Xenopus laevis fam151b.L Uncharacterized protein LOC100137669 isoform X1

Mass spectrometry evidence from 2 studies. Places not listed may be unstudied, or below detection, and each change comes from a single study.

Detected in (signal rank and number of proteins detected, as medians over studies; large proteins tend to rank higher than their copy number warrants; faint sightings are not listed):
- oocytes	no. 1900 of 5100 (1 study)

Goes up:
- Xenopus laevis A6-MCI kidney epithelial cells (inducible Multicilin) | dexamethasone (48 h) vs not induced | 1.9-fold (n=3)
- Xenopus laevis A6-MCI kidney epithelial cells (inducible Multicilin) | dexamethasone (72 h) vs not induced | 2.3-fold (n=3)